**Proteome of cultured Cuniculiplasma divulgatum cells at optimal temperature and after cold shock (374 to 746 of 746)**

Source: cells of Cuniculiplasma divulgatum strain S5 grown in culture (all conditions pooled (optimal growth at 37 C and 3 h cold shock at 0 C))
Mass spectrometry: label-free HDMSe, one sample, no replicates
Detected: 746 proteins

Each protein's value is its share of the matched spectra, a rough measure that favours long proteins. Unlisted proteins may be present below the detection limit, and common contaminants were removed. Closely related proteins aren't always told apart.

CSP5_0499, Glycosyl hydrolase family 15	0.087%
CSP5_0960, D-3-phosphoglycerate dehydrogenase	0.087%
CSP5_1716, Predicted ATP-dependent protease family S16	0.087%
CPM_1328, Leucyl-tRNA synthetase	0.087%
eif1a, Translation initiation factor 1A	0.087%
CSP5_0197, Rieske (2Fe-2S) protein	0.086%
CSP5_0710, NH(3)-dependent NAD(+) synthetase	0.086%
CPM_0107, Xaa-Pro aminopeptidase	0.086%
CSP5_1921, Predicted small metal-binding protein	0.086%
pdaD, Pyruvoyl-dependent arginine decarboxylase	0.084%
CPM_0046, Nucleoside-diphosphate-sugar epimerase	0.084%
CSP5_0837, GNAT family N-acetyltransferase	0.084%
CPM_0373, Predicted Zn-ribbon RNA-binding protein with a function in translation	0.084%
CPM_0590, Homoserine dehydrogenase	0.084%
CSP5_1498, Superfamily II DNA and RNA helicase	0.083%
gatD, Glutamyl-tRNA(Gln) amidotransferase subunit D	0.083%
thiI, tRNA sulfurtransferase	0.083%
CSP5_1654, Electron transfer flavoprotein subunit alpha	0.083%
CPM_0756, Uncharacterized protein	0.083%
CSP5_0859, TPR repeats containing protein	0.081%
CSP5_0845, Fatty-acyl-CoA synthase	0.081%
CPM_0428, Signal recognition particle receptor FtsY	0.081%
CPM_0747, MoxR-like ATPase	0.081%
CSP5_1828, SAM-dependent methyltransferase	0.081%
CSP5_1153, Uncharacterized protein	0.081%
CSP5_1130, Uncharacterized protein	0.081%
hemL, Glutamate-1-semialdehyde 2_1-aminomutase	0.081%
CPM_0854, Enoyl-CoA hydratase	0.08%
CSP5_1595, Peptidase M20 domain-containing protein 2	0.08%
proS, Proline--tRNA ligase	0.08%
pyrD, Dihydroorotate dehydrogenase	0.08%
CSP5_1655, Electron transfer flavoprotein subunit beta	0.078%
CSP5_1772, Replication factor C small subunit	0.078%
CSP5_1396, Threonine synthase and cysteate synthase	0.076%
CSP5_1537, Translation initiation factor aIF2 subunit alpha	0.076%
CSP5_1594, Uncharacterized protein	0.076%
CSP5_0030, Superoxide dismutase	0.075%
CPM_0155, Isoaspartyl dipeptidase (Threonine type)	0.075%
CPM_1863, Ornithine cyclodeaminase	0.075%
CPM_1184, Phosphoribosylformylglycinamidine (FGAM) synthase subunit PurS	0.075%
CPM_1878, Cob(I)alamin adenosyltransferase	0.075%
CSP5_1669, Predicted N-acetylglucosamine kinase	0.075%
CPM_1194, Acyl-CoA hydrolase	0.075%
nac, Nascent polypeptide-associated complex protein	0.075%
CSP5_0044, Subgroup Ib aspartate aminotransferase	0.073%
CSP5_0736, Gamma-glutamyltransferase	0.073%
CPM_1199, Glucoamylase	0.072%
rpl15e, 50S ribosomal protein L15e	0.072%
rps28e, 30S ribosomal protein S28e	0.072%
CSP5_1642, CRISPR-associated helicase Cas3	0.072%
CPM_1562, Protein translation factor SUI1 homolog	0.07%
rpl37ae, 50S ribosomal protein L37Ae	0.07%
CPM_0035, A-type Na(+)_H(+)-transporting-ATP synthase subunit E	0.07%
CSP5_0086, Type III restriction protein subunit R	0.07%
CPM_0243, DNA replication initiation complex subunit_ GINS15 family	0.069%
CPM_0230, Uncharacterized protein	0.069%
map, Methionine aminopeptidase	0.069%
CPM_0328, Transcription termination factor Tfs	0.069%
rpl14, 50S ribosomal protein L14	0.067%
CSP5_1116, FeCT family ABC transporter substrate-binding component	0.067%
CPM_1735, Predicted transcriptional regulator	0.067%
CPM_0171, ABC2-1 family ABC transporter ATPase	0.067%
CSP5_0487, Succinate dehydrogenase/fumarate reductase subunit B	0.067%
CPM_0173, Sterol carrier protein	0.066%
CSP5_1684, LD-carboxypeptidase	0.066%
CSP5_1043, dTDP-D-glucose 4_6-dehydratase	0.066%
rpl19e, 50S ribosomal protein L19e	0.066%
rpl13, 50S ribosomal protein L13	0.064%
CSP5_1346, 4-hydroxy-tetrahydrodipicolinate synthase	0.064%
rrp4, Exosome complex component Rrp4	0.064%
CPM_1324, CopG family transcriptional regulator	0.064%
CSP5_0703, Uncharacterized protein	0.062%
CPM_0424, Sugar phosphate nucleotidyl transferase	0.062%
CPM_0647, HerA helicase	0.062%
CPM_0236, Uncharacterized protein	0.062%
CPM_0395, Uncharacterized protein	0.061%
CPM_0401, Delta-aminolevulinic acid dehydratase	0.061%
CSP5_0150, Predicted hexokinase	0.061%
hisS, Histidine--tRNA ligase	0.061%
CSP5_1294, GTP:adenosylcobinamide-phosphate guanylyltransferase	0.061%
top6B, Type 2 DNA topoisomerase 6 subunit B	0.061%
CPM_0178, Bifunctional 4-alpha-glucanotransferase/amylo-alpha-1_6-glucosidase	0.059%
CSP5_0228, Predicted nucleic-acid-binding protein containing a Zn-ribbon	0.059%
CSP5_1164, UspA family nucleotide-binding protein	0.059%
CPM_0493, Fe2+/Zn2+ uptake regulation protein_ fur/PerR	0.059%
CSP5_1395, Predicted redox protein_ regulator of disulfide bond formation	0.059%
CSP5_0479, Mevalonate pyrophosphate decarboxylase	0.059%
ribA, GTP cyclohydrolase-2	0.058%
CSP5_1421, Peroxiredoxin	0.058%
CSP5_0746, Archaeosine tRNA-ribosyltransferase	0.056%
CPM_0498, GMP synthase subunit B	0.056%
CPM_1816, Acetyl-CoA C-acetyltransferase	0.056%
CPM_0508, Dehypoxanthinylfutalosine cyclase	0.056%
CSP5_0943, Uncharacterized protein	0.056%
CSP5_1221, Pepsin-like aspartate protease	0.056%
CSP5_1293, PEBP family protease inhibitor	0.056%
CSP5_1682, Prolyl oligopeptidase family protein	0.056%
CSP5_1598, Predicted small metal-binding protein	0.055%
CSP5_0272, Uncharacterized protein	0.055%
CSP5_1747, Type I phosphoribosyltransferase	0.055%
CSP5_1532, Carbon-nitrogen hydrolase	0.055%
CSP5_0369, Predicted RNA-binding protein	0.055%
CSP5_0836, Uncharacterized protein	0.055%
CSP5_0864, Oxidoreductase	0.053%
CSP5_0014, Uncharacterized protein	0.053%
CPM_0636, RNA-binding protein snRNP	0.053%
CSP5_0882, Adenylosuccinate lyase	0.053%
CPM_1685, Endonuclease IV	0.053%
CSP5_1806, Predicted metal-binding protein	0.051%
CSP5_0754, 6-aminodeoxyfutalosine deaminase	0.051%
CSP5_0895, Predicted adenosine-specific kinase	0.051%
CSP5_1713, DUF5611 domain-containing protein	0.051%
CPM_0490, Ribosome recycling factor ABCE1	0.05%
ribK, Riboflavin kinase	0.05%
CPM_1925, Uncharacterized protein	0.05%
CPM_0527, TrmB family transcriptional regulator	0.05%
CPM_1379, Dephospho-CoA kinase	0.05%
CSP5_0779, UvrD helicase/Cas4 nuclease	0.05%
CSP5_0712, Type II secretion system ATPase subunit	0.05%
CSP5_1624, Metallochaperone	0.05%
CPM_0102, Acyl-CoA synthetase (AMP-forming)/AMP-acid ligase II	0.05%
CSP5_0924, Isobutyryl-CoA mutase subunit A	0.048%
CSP5_1204, Propanol-preferring alcohol dehydrogenase	0.048%
CSP5_1535, ATP-grasp superfamily enzyme	0.048%
CSP5_0466, D-glycero-alpha-D-manno-heptose-7-phosphate kinase	0.048%
CPM_0580, Uncharacterized protein	0.048%
CSP5_1038, 5_10-methylenetetrahydrofolate reductase	0.047%
dys, Probable deoxyhypusine synthase	0.047%
CSP5_0829, Phosphoribosylamine-glycine ligase	0.047%
CSP5_1441, Integrase	0.047%
CPM_1363, CUT1 family ABC transporter substrate-binding component	0.045%
CSP5_1078, Riboflavin synthase	0.045%
CSP5_1315, XRE family transcriptional regulator	0.045%
CPM_0452, DrsE family protein	0.045%
pdxT, Pyridoxal 5'-phosphate synthase subunit PdxT	0.045%
CSP5_1104, Metal-dependent hydrolase of the beta-lactamase superfamily II	0.045%
CPM_1691, UPF0145 protein CPM_1691	0.044%
CPM_0853, 3-hydroxyacyl-CoA dehydrogenase	0.044%
CPM_1538, LSm family RNA-binding protein	0.044%
pyrE, Orotate phosphoribosyltransferase	0.044%
CPM_0453, FeCT family ABC transporter substrate-binding component	0.044%
CSP5_1776, Predicted metal-binding protein	0.044%
CPM_0624, Uncharacterized protein	0.044%
CPM_0518, Glycerophosphoryl diester phosphodiesterase	0.042%
CSP5_1324, Phenylalanyl-tRNA synthetase subunit beta	0.042%
CSP5_0850, CUT1 family ABC transporter substrate-binding component	0.042%
CPM_0634, Arginine deiminase	0.042%
CPM_0529, DUF1015 domain-containing protein	0.042%
CSP5_0800, Alcohol dehydrogenase_ class IV	0.041%
rpl32e, 50S ribosomal protein L32e	0.041%
pyrI, Aspartate carbamoyltransferase regulatory chain	0.041%
CSP5_0811, AsnC family transcriptional regulator	0.039%
kptA, Probable RNA 2'-phosphotransferase	0.039%
CSP5_1601, Uncharacterized protein	0.039%
rps19p, 30S ribosomal protein S19P	0.039%
katG, Catalase-peroxidase	0.039%
CSP5_1910, Cytochrome P450	0.039%
eif2b, Translation initiation factor 2 subunit beta	0.039%
eif6, Translation initiation factor 6	0.037%
CSP5_1090, GTP-binding protein	0.037%
CPM_0426, Proline dehydrogenase	0.036%
cas1, CRISPR-associated endonuclease Cas1	0.036%
nnrD, Bifunctional NAD(P)H-hydrate repair enzyme	0.036%
CSP5_1994, Cobalamin-independent methionine synthase	0.036%
CSP5_1639, CRISPR-associated protein Csb2	0.036%
CPM_1695, Uncharacterized protein	0.036%
CSP5_1272, DUF2175 domain-containing protein	0.036%
CSP5_1445, Agmatinase	0.036%
lysA, Diaminopimelate decarboxylase	0.034%
CPM_1836, Amidohydrolase	0.034%
CPM_1489, DNA replication licensing factor MCM	0.034%
CPM_0629, Uncharacterized protein	0.033%
rps27ae, 30S ribosomal protein S27ae	0.033%
CPM_0491, Uncharacterized protein	0.033%
CSP5_1269, UPF0218 protein CSP5_1269	0.033%
rpl22, 50S ribosomal protein L22	0.031%
CSP5_0931, Cell division ATPase of the AAA+ class_ ESCRT system component	0.031%
CPM_0501, GTPase	0.03%
CSP5_1641, CRISPR-associated protein Csx17	0.03%
CPM_0182, PyrE-like protein	0.03%
CSP5_1646, CUT1 family ABC transporter ATPase	0.03%
CPM_0648, NurA nuclease	0.03%
CSP5_1869, Enoyl-CoA hydratase	0.03%
CSP5_1686, D-alanyl-D-alanine carboxypeptidase	0.03%
CSP5_1513, Porphobilinogen deaminase	0.028%
CPM_0921, Isobutyryl-CoA mutase subunit B	0.028%
CPM_1618, Extracellular solute-binding protein	0.028%
lig, DNA ligase	0.028%
CPM_0940, Fused CBS and Zn ribbon domains protein	0.028%
CSP5_1764, Major cell surface glycoprotein	0.028%
CPM_0197, Transcriptional regulator_ HTH domain	0.028%
CPM_0744, Cell surface protein	0.028%
CSP5_1755, Orc1/Cdc6 family replication initiation protein	0.027%
CPM_0510, Solute-binding protein	0.027%
CPM_0341, Stomatin	0.027%
CSP5_1644, Alpha-glucosidase	0.027%
CSP5_0490, Uncharacterized protein	0.025%
rtcB, tRNA-splicing ligase RtcB	0.025%
CSP5_1596, LD-carboxypeptidase	0.025%
CPM_0304, Predicted cell division protein SepF homolog	0.025%
CSP5_1517, Serine/threonine protein kinase involved in cell cycle control	0.023%
CPM_0599, Uncharacterized protein	0.023%
CPM_1393, DUF1641 domain-containing protein	0.023%
CPM_0387, Glucose-1-phosphate thymidylyltransferase	0.023%
CSP5_1990, 4-hydroxy-tetrahydrodipicolinate reductase	0.022%
CSP5_1552, H/ACA RNA-protein site-specific pseudouridylation complex component Cbf5p	0.022%
CSP5_0154, Family 1 glycoside hydrolase	0.022%
CPM_1732, Chlorohydrolase	0.022%
CPM_1195, Ribose 5-phosphate isomerase	0.022%
CSP5_1677, Xaa-Pro dipeptidyl-peptidase	0.022%
CSP5_0722, Xaa-Pro dipeptidase	0.022%
CSP5_1423, Dinitrogenase iron-molybdenum cofactor biosynthesis protein	0.022%
CSP5_0131, Alpha/beta superfamily hydrolase	0.022%
CSP5_0701, Uncharacterized protein	0.022%
CSP5_0007, Metal-dependent hydrolase of the beta-lactamase superfamily II	0.022%
CPM_0593, CopG family transcriptional regulator	0.022%
rnz, Ribonuclease Z	0.022%
CSP5_0153, Aldo/keto reductase	0.022%
CSP5_1454, UPF0173 metal-dependent hydrolase CSP5_1454	0.02%
CPM_0786, DUF211 domain-containing protein	0.02%
CSP5_0719, Uncharacterized protein	0.02%
CPM_1355, Carboxymethylenebutenolidase	0.02%
CSP5_1546, Uncharacterized protein	0.02%
CSP5_0686, Acyl-CoA dehydrogenase	0.02%
purE, N5-carboxyaminoimidazole ribonucleotide mutase	0.02%
CPM_0802, Phosphatase	0.02%
CSP5_0225, Uncharacterized protein	0.019%
CPM_0437, Replication factor C large subunit	0.019%
rpl21e, 50S ribosomal protein L21e	0.019%
CPM_0385, Uncharacterized protein	0.019%
CPM_1374, PRC-barrel domain-containing protein	0.019%
tgtA, tRNA-guanine(15) transglycosylase	0.019%
CPM_0157, UPF0179 protein CPM_0157	0.019%
CSP5_1242, Glycogen debranching enzyme	0.019%
CSP5_0839, GNAT family N-acetyltransferase	0.019%
CPM_0326, Geranylgeranyl hydrogenase	0.019%
CSP5_0328, CBS domain protein	0.019%
CSP5_1657, Flavin-dependent dehydrogenase	0.017%
CSP5_1181, Geranylgeranylglyceryl phosphate synthase	0.017%
dnaJ, Chaperone protein DnaJ	0.017%
mptD, Dihydroneopterin aldolase	0.017%
truD, Probable tRNA pseudouridine synthase D	0.017%
CSP5_0642, Uncharacterized protein	0.017%
CSP5_1553, Cytidylate kinase	0.017%
CSP5_1593, Uncharacterized protein	0.017%
CPM_1866, Uncharacterized protein	0.017%
purF, Amidophosphoribosyltransferase	0.016%
CPM_0378, Predicted inorganic polyphosphate/ATP-NAD kinase	0.016%
CPM_0042, V-type ATP synthase subunit I	0.016%
tmk, Probable thymidylate kinase	0.016%
uppS, Tritrans_polycis-undecaprenyl-diphosphate synthase (geranylgeranyl-diphosphate specific)	0.016%
CSP5_1156, Uncharacterized protein	0.016%
CSP5_1243, Glycogen debranching enzyme	0.016%
CSP5_0765, Dihydroorotate dehydrogenase electron transfer subunit	0.016%
CPM_0509, Aminofutalosine synthase	0.016%
thiL, Thiamine-monophosphate kinase	0.016%
CSP5_1381, Phosphoribosylformylglycinamidine (FGAM) synthase subunit PurL	0.016%
CPM_1664, GNAT family N-acetyltransferase	0.016%
CPM_1368, MarR family transcriptional regulator	0.016%
CSP5_1685, Membrane-anchored cell surface protein	0.016%
CSP5_1732, NADH dehydrogenase subunit I	0.014%
CSP5_1282, Membrane protein	0.014%
CSP5_1603, Uncharacterized protein	0.014%
CPM_1660, Aspartyl/glutamyl-tRNA amidotransferase subunit A	0.014%
CSP5_0774, DrugE1 family ABC transporter ATPase	0.014%
CPM_0820, Chromosome segregation and condensation protein ScpA	0.014%
CPM_0540, Formylglycine-generating sulfatase family enzyme	0.014%
CSP5_0049, Isopentenyl phosphate kinase	0.014%
rpl40e, 50S ribosomal protein L40e	0.014%
CPM_1491, Glycerate dehydrogenase	0.014%
glgB, 1_4-alpha-glucan branching enzyme GlgB	0.014%
CPM_0811, Nicotinamide-nucleotide adenylyltransferase	0.014%
CSP5_0126, H(+)-transporting P-type ATPase	0.014%
CSP5_0720, Maltooligosyl trehalose synthase	0.014%
CSP5_0484, SAM-dependent methyltransferase	0.014%
CSP5_0942, Beta-galactosidase	0.012%
CPM_1149, Tricorn interacting prolyl aminopeptidase	0.012%
CSP5_0566, Alpha-mannosidase	0.012%
CSP5_1651, Beta-galactosidase	0.012%
CSP5_0926, G-protein chaperone of isobutyryl-CoA mutase	0.012%
CPM_0028, DUF3834 domain-containing protein	0.012%
CPM_0185, DNA-directed RNA polymerase subunit K	0.012%
CPM_0055, Predicted ATP-dependent endonuclease of the OLD family	0.012%
CSP5_0501, Threonylcarbamoyl-AMP synthase	0.011%
CSP5_1605, Uncharacterized protein	0.011%
CSP5_1664, DD-carboxypeptidase	0.011%
CPM_0664, Nitroreductase	0.011%
CSP5_0629, Uncharacterized protein	0.011%
CSP5_0249, NAD-dependent aldehyde dehydrogenase	0.011%
folD, Bifunctional protein FolD	0.011%
CPM_0804, GAF sensor protein	0.011%
CSP5_1411, DNA recombination protein RmuC	0.011%
CSP5_1412, Exodeoxyribonuclease III	0.011%
CSP5_1683, DUF1343 domain-containing protein	0.011%
CPM_1572, Uncharacterized protein	0.011%
CSP5_1756, Family B DNA polymerase	0.011%
CSP5_1955, Acyl-CoA synthetase	0.011%
CPM_0514, Pep5E family ABC transporter ATPase	0.0094%
CSP5_0883, Uncharacterized protein	0.0094%
CSP5_1209, p4 family phage/plasmid DNA primase	0.0094%
ubiX, Flavin prenyltransferase UbiX	0.0094%
CPM_0665, McbC-like oxidoreductase	0.0094%
CPM_1235, ArsR family transcriptional regulator	0.0094%
CPM_1404, Asparagine synthetase A	0.0094%
CSP5_0187, Integrase	0.0094%
CSP5_1070, PepT family ABC transporter ATPase	0.0094%
CSP5_1167, Ni_Fe-hydrogenase III large subunit	0.0094%
CPM_1848, HAD superfamily hydrolase	0.0094%
CSP5_1592, Uncharacterized protein	0.0094%
CSP5_1984, Sulfide:quinone oxidoreductase	0.0094%
CSP5_1286, RHH-fold DNA-binding ptotein	0.0094%
CSP5_0698, N-methylhydantoinase A	0.0094%
CSP5_0643, Predicted acetamidase/formamidase	0.0094%
CSP5_0849, CUT1 family ABC transporter ATPase	0.0094%
CSP5_1836, Uncharacterized protein	0.0094%
CSP5_1256, Chlorite dismutase	0.0094%
CSP5_1754, Radical SAM superfamily enzyme	0.0094%
CSP5_0952, O-methyltransferase	0.0094%
CSP5_1262, Uncharacterized protein	0.0094%
CPM_0427, XRE family transcriptional regulator	0.0094%
CPM_1452, Enoyl-CoA hydratase	0.0078%
CPM_1504, Uncharacterized protein	0.0078%
CSP5_1063, DUF2004 domain-containing protein	0.0078%
CPM_1403, Transcriptional regulator	0.0078%
atpD, V-type ATP synthase subunit D	0.0078%
CSP5_1287, ATP-dependent protease family S16	0.0078%
CPM_0526, Sulfide:quinone oxidoreductase	0.0078%
CPM_0873, Uncharacterized protein	0.0078%
CSP5_0975, Predicted ATPase	0.0078%
CSP5_0949, Putative esterase	0.0078%
CSP5_0941, TrmB family transcriptional regulator	0.0078%
CSP5_1274, DUF763 domain-containing protein	0.0078%
CSP5_0820, Tyrosine--tRNA ligase	0.0078%
CSP5_0344, Cell surface protein	0.0078%
CSP5_0077, DUF302 domain-containing protein	0.0062%
CSP5_0677, Uncharacterized protein	0.0062%
CSP5_0961, DUF1015 domain-containing protein	0.0062%
CSP5_1172, Radical SAM superfamily enzyme	0.0062%
top6A, Type 2 DNA topoisomerase 6 subunit A	0.0062%
CSP5_1964, 2-keto-4-pentenoate hydratase/2-oxohepta-3-ene-1_7-dioic acid hydratase (Catechol pathway)	0.0062%
ndk, Nucleoside diphosphate kinase	0.0062%
CPM_0365, Multipass membrane protein	0.0062%
CSP5_0755, Phenylalanyl-tRNA synthetase subunit alpha	0.0062%
CPM_0285, Metal-dependent hydrolase of the beta-lactamase superfamily II	0.0062%
CSP5_1599, Histidine ammonia-lyase	0.0062%
CSP5_1501, 5-methyltetrahydropteroyltriglutamate homocysteine S-methyltransferase	0.0062%
hel308, ATP-dependent DNA helicase Hel308	0.0062%
nep1, Ribosomal RNA small subunit methyltransferase Nep1	0.0062%
CSP5_0976, Predicted ATPase (AAA+ superfamily)	0.0062%
CPM_1817, Pantothenate kinase	0.0062%
CSP5_1111, Glycerate 2-kinase	0.0062%
CSP5_1629, Multipass membrane protein	0.0047%
rnp1, Ribonuclease P protein component 1	0.0047%
CSP5_1292, Diphthine synthase	0.0047%
CSP5_1057, SMC domain protein	0.0047%
CSP5_0965, VapC toxin	0.0047%
CPM_0644, FeS cluster assembly scaffold protein NifU	0.0047%
CPM_0631, TPR repeats containing protein	0.0047%
CPM_0586, Heavy metal reductase	0.0047%
CSP5_1912, Cell surface protein	0.0047%
CSP5_1995, Predicted SAM recycling pathway cobalamin-independent methionine synthase	0.0047%
CSP5_0017, Ferritin-like domain containing protein	0.0047%
CSP5_0052, Uncharacterized protein	0.0047%
CSP5_0220, GNAT family N-acetyltransferase	0.0047%
CSP5_0549, Predicted amidohydrolase	0.0047%
CPM_0633, NMD3 family protein	0.0047%
CPM_0890, ABC transporter ATPase	0.0047%
CSP5_0962, Mevalonate pyrophosphate decarboxylase	0.0047%
CPM_1243, TrmB family transcriptional regulator	0.0047%
CPM_1479, 3-deoxy-7-phosphoheptulonate synthase	0.0047%
CPM_1678, 2-isopropylmalate synthase	0.0047%
CPM_1838, Diphthamide synthase	0.0047%
CSP5_1818, IS3 family transposase OrfB	0.0047%